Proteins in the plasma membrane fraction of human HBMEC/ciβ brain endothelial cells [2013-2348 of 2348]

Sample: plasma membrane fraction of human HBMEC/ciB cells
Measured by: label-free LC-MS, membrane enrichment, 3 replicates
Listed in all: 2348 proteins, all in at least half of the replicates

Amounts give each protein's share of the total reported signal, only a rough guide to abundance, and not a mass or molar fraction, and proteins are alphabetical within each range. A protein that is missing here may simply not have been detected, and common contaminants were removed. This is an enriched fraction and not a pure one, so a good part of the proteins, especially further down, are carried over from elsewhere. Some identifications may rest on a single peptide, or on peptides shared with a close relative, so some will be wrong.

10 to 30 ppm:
CDCP1
DBNL
DPY19L1
EVI2B
FASTKD2
GRB2
IGF1R
LGALS3BP
N/A
NDUFB5
OSBP
PLIN2
PPP1R12A
RANGAP1
SFT2D1
STAU1
TWSG1

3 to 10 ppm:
AASS
ABCB1
ABCG2
ACADS
ACOT8
ADA
ADSS2
AKR7L
ANO10
AP3M1
ARHGEF2
ARHGEF7
ARL13B
ARL15
ARL2
ARMC10
ATL2
BDH1
BET1
BID
BLVRB
BTN3A3
C19orf25
C1GALT1C1
CAMK2D
CAMLG
CARHSP1
CASK
CCDC22
CCPG1
CD70
CDV3
CHMP5
CLDN1
CLN3
CMPK1
CMTM7
COMMD9
COX7B
CSRP2
CUL5
DCAKD
DCXR
DDB1
DERL2
DHODH
DNAJC2
DOCK10
DPAGT1
DPYSL3
DYNC1LI1
EARS2
ECPAS
EHHADH
EIF4A2
ELOVL5
EMC10
EPB41L1
EPB41L5
ERAL1
ERGIC2
ERLEC1
ERMP1
EXD2
EXOC3
EXOC5
EXOG
EXOSC5
FAM114A1
FAM171A1
FAM20B
FAM234A
FAS
FBL
FKBP11
FKBP7
FMNL1
FNTA
FRMD8
FUCA2
FUNDC1
FZD6
GALC
GFM2
GK
GLA
GNPAT
GOLGA1
GOLGA2
GOLGA4
GOLM2
GPAT3
GPC1
GSTM3
GULP1
HAX1
HDHD5
HEG1
HGS
HPSE
HYCC1
IFIT3
IMPDH1
IPO9
ISOC2
ITGA7
KGD4
KIAA2013
KIDINS220
KIF11
KIF1C
KIRREL1
KPNA1
LAMB2
LIMS1
LMAN2L
LMF2
LOXL2
LPCAT3
LRCH4
LRRC32
LRRC47
LYAR
MAN1A2
MANBAL
MAP4K4
MARVELD1
MCM4
MCM6
MCOLN1
METAP2
MFN1
MFSD10
MGME1
MMAB
MOSPD2
MRE11
MRPS35
MSMO1
MTAP
MYH10
NADK2
NARS2
NAT10
NCAPH
NDUFA11
NEXN
NFS1
NME3
NOP2
NPLOC4
NUP155
NUP62
OSBPL9
PABPC4
PABPN1
PAG1
PALLD
PCK2
PDS5A
PEX3
PFKM
PIP4P1
PITPNA
PLCB3
PLXNA2
PNPLA6
POGLUT3
PRKAA1
PRKAG1
PRPSAP2
PSMB9
PTDSS2
PTGES
PTGR1
PXMP2
RAB11FIP1
RAB22A
RAB31
RABL3
RAI14
RANBP6
RASAL3
REEP6
RETSAT
RFC4
RFC5
RNF13
RRAD
RSPRY1
SAMD9
SCARF1
SCFD2
SDC1
SDR39U1
SEC24A
SELENON
SHC1
SIGMAR1
SLC31A1
SLC38A9
SLC41A3
SLC48A1
SLC52A2
SLITRK4
SMAGP
SMC2
SMS
SNCA
SNRNP200
SNX12
SPAG1
SPC24
SPECC1L-ADORA2A
SRGAP2
SRP19
SRSF7
SSRP1
STEAP3
STX2
TAPT1
TBC1D15
TBRG4
TCAF2
TFB2M
TIMM23B
TMEM184C
TMEM97
TOMM34
TOR2A
TP53
TRIP10
TUBB3
TUBG1
UBE4A
UBXN1
UGDH
UMPS
UNC93B1
USP5
USP9X
VPS16
VPS18
VPS35L
XPR1
YBEY
ZDHHC20

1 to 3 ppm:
ACSL5
AGPAT1
ALG12
BCL2L1
C2CD2
CCDC90B
CDKN2AIP
CLEC2B
CPSF6
CPSF7
CRELD1
CRELD2
CXCL5
DDX17
DNAJC19
DOLPP1
ELMOD2
EOGT
ERG28
FAM210A
FAM91A1
GMPR
GNA12
GPR107
GUF1
hCG_1984214
HSD11B1
KPNA6
LARP1
LBR
LMO7
MEST
MPV17
MT-CO3
MYL9
NCAPD2
NOP56
NUDT19
NUMA1
P3H4
PDK3
PKP4
PPL
RAB11A
RBFA
RHBDF2
RNF213
SELENOM
SLC38A5
SLC7A11
SNX8
SRSF2
STK10
STK39
SUPT16H
TIA1
TIAL1
TOP2A
TRABD
UBE2L6
UGGT2
XPO7
YBX3

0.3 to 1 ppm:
CARS2
DNER
ITPR1
MCM2
SLC39A9
TMEM41B

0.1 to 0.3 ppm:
AKAP8
AP2S1
GPAT4